# pcp-4 (Prolyl Carboxy Peptidase like), Caenorhabditis elegans [Q9GRV9]

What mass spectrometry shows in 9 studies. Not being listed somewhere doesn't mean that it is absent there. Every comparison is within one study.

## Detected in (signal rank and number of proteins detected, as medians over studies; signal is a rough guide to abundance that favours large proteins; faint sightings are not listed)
* intestine	rank 450 of 2100 (1 study)
* young adult	rank 2300 of 5200 (2 studies, 1700 to 2900)
* whole animal	rank 2600 of 5500 (2 studies, 2000 to 3200)
* whole organism	rank 2100 of 3200 (1 study)
* whole body	rank 3100 of 4900 (2 studies, 2900 to 3300)

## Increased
* vhl-1(ok161) mutant vs wild type — young adult Caenorhabditis elegans worms — 3.8× (n=3)
* 200 µg/mL silica nanoparticles vs water mock control — whole 4-day-old adult Caenorhabditis elegans EG1285 unc-47p::GFP GABAergic reporter worms — 2.2× (n=6)

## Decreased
* day 5 vs day 1 of adulthood, wild type — whole adult C. elegans worms — 1.7× (n=4)
* daf-2(e1370) vs wild type, both at day 15 of adulthood — whole adult C. elegans worms — 3.3× (n=4)

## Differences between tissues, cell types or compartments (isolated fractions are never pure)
* gonad vs intestine, single-worm tissue — Caenorhabditis elegans — quantified only in intestine, 1 worm (n=6)
* gonad vs intestine, tissue pooled from five worms — Caenorhabditis elegans — quantified only in intestine, 5 worms (n=4)